Pseudomonas aeruginosa prpD 2-methylcitrate dehydratase [Q9I5E6]

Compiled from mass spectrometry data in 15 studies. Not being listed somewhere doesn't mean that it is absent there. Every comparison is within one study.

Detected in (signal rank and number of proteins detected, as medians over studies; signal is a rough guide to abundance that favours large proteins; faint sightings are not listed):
  cultured cells — no. 850 of 2900 (12 studies, middle half 500 to 1100)
  cultured cells (Pseudomonas aeruginosa with Pseudomonas phage phiKZ) — no. 1300 of 3000 (2 studies, 810 to 1700)
  cultured cells (Pseudomonas aeruginosa with Pseudomonas phage WCHPA-P1) — no. 1800 of 3400 (1 study)

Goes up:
  Pseudomonas aeruginosa clinical isolate LESB58 grown in cation-adjusted Mueller-Hinton broth | hydrogen peroxide (2 h) vs untreated 2 h control | 4.8× (n=4)
  Pseudomonas aeruginosa clinical isolate LESlike1 grown in cation-adjusted Mueller-Hinton broth | hydrogen peroxide (2 h) vs untreated 2 h control | 4.5× (n=4)

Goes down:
  Pseudomonas aeruginosa clinical isolate LESB58 grown in cation-adjusted Mueller-Hinton broth | aztreonam (4 h) vs untreated 4 h control | 2.1× (n=4)
  Pseudomonas aeruginosa clinical isolate LESB58 grown in cation-adjusted Mueller-Hinton broth | piperacillin (4 h) vs untreated 4 h control | 2.1× (n=4)
  Pseudomonas aeruginosa cultured in LB medium to early stationary phase | oxaborole-resistant mutant 10 vs wild type | 1.7× (n=4)
  Pseudomonas aeruginosa cultured in LB medium to early stationary phase | oxaborole-resistant mutant 11 vs wild type | 1.8× (n=4)
  Pseudomonas aeruginosa UCBPP-PA14 cells in MOPS minimal medium | nutrient-replete growth vs 48 h nitrogen starvation | 6.8× (n=4)

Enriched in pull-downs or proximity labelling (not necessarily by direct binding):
  probe-labelled, biotin-enriched proteins from Pseudomonas aeruginosa PAO1 cells | heme probe IW02 vs DMSO | 2× (n=4)